## Drosophila melanogaster COX7B (RH19679p)

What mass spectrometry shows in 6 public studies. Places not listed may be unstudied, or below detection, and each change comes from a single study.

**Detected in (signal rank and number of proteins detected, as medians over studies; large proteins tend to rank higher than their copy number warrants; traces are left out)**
  flight muscle: rank 270 of 2200 (1 study)
  prepupa: rank 710 of 6900 (1 study)
  head: rank 1300 of 4600 (2 studies, 1200 to 1400)

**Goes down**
  indirect flight muscles of adult Drosophila melanogaster | salm knockdown vs wild type | 2.6× (n=2)
  whole third instar Drosophila melanogaster larvae | POLγ exonuclease-deficient mtDNA mutator vs tamas wild-type control | 1.8× (n=4)

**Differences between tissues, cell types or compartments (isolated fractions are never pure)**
  Drosophila melanogaster | jump muscle vs flight muscle | 9.9× lower (n=2)